Mus musculus Tob1, Protein Tob1

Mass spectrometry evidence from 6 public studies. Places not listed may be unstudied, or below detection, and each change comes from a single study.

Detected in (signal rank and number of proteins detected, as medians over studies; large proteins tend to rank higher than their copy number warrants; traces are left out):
- liver; rank 5300 of 8600 (3 studies, 5000 to 6200)

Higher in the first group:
- Ndufs4 knockout vs non-targeting control, in allograft tumors of mouse melanoma cells grown in C57BL/6 mice: 1.4-fold (n=4)

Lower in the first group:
- LPS (24 h) vs untreated, in wild type cells, in immortalized adult-derived mouse microglial (IMG) cells: 2.1-fold (n=3)
- LPS (24 h) vs untreated, in Kdm5b knockout cells, in immortalized adult-derived mouse microglial (IMG) cells: 1.9-fold (n=3)

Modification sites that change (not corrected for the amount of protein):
- T204 phosphorylation (Q61471): chronic insulin vs untreated, both insulin-stimulated, in mouse 3T3-L1 adipocytes differentiated in culture: 2.3-fold higher (n=4)
- T204 phosphorylation (Q61471): dexamethasone vs untreated, both unstimulated, in mouse 3T3-L1 adipocytes differentiated in culture: 1.7-fold lower (n=4)